**Arabidopsis thaliana RST1 – Protein RST1 [Q7XZF5]**

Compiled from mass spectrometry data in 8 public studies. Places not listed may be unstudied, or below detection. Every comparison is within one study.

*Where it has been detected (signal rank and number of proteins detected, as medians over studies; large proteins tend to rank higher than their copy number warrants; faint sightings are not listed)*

  root: #3600 of 7100 (4 studies, 2300 to 4400)
  cell suspension culture: #3200 of 4800 (1 study)
  seedling: #3600 of 6100 (1 study)

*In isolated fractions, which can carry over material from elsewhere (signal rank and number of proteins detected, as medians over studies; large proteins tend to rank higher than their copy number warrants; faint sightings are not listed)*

  seed, polysomes: #1900 of 6400 (1 study)

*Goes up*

  imbibed (48 h) vs after-ripened seeds, monosomal fraction [seeds of Arabidopsis thaliana accession Cvi-0]: 2.9x (n=3)
  nitrogen starvation vs control with nitrogen [Arabidopsis thaliana Col-0 plants]: 4.5x (n=4)

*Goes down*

  carbon starvation vs control with carbon, in atg5 knockout [Arabidopsis thaliana plants]: 1.7x (n=4)